== SURF4 (Surfeit locus protein 4) in Gallus gallus ==

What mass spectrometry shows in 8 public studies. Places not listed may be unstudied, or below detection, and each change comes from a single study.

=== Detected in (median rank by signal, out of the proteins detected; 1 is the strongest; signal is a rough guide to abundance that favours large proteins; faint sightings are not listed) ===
• midbrain: rank 520 of 5800 (1 study)
• liver: rank 1000 of 5300 (1 study)
• brain: rank 1600 of 6300 (1 study)
• breast muscle: rank 880 of 1300 (1 study)
• DT40 cells: rank 2100 of 5100 (2 studies, 1600 to 2600)
• DF-1 cells: rank 1900 of 2800 (1 study)

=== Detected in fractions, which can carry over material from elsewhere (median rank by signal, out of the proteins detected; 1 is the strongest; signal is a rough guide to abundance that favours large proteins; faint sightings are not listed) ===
• DT40 cells, chromatin: rank 1700 of 5700 (1 study)

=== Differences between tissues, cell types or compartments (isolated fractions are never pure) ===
• Gallus gallus embryo cells | migrasomes (collagen) vs cell body | 1.7-fold higher (n=3)